## RNA helicase (eif4a2) in Danio rerio

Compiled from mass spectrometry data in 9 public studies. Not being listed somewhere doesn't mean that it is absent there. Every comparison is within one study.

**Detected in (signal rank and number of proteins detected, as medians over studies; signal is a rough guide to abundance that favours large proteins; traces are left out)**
• PAC2 cells  rank 160 of 6400 (1 study)
• embryo  rank 480 of 1500 (1 study)
• sperm  rank 860 of 4700 (1 study)
• eye  rank 330 of 560 (1 study)
• ventricle  rank 1600 of 5000 (1 study)
• atrium  rank 1600 of 5300 (1 study)
• larval trunk  rank 3100 of 5700 (1 study)
• larva  rank 3600 of 6000 (1 study)

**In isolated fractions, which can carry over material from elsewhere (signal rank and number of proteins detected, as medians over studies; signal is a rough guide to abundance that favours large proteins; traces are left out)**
• lens, cortex  rank 220 of 1600 (1 study)
• lens, nucleus  rank 240 of 1500 (1 study)

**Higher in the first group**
• bbs1 knockout vs wild type [whole eyes of adult zebrafish]: quantified only in bbs1 knockout (n=4)